Alpha-2-macroglobulin (JEQ12_014972), Ovis aries

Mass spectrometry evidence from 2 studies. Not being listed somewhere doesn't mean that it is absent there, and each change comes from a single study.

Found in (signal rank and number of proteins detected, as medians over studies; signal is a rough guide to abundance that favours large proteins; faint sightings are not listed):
- liver — rank 410 of 4800 (1 study)

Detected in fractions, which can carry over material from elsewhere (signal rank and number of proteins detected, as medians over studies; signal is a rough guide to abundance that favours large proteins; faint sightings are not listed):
- amniotic epithelial cells, culture medium — rank 33 of 2400 (1 study)
- amniotic epithelial cells, microvesicle-depleted culture medium — rank 52 of 2100 (1 study)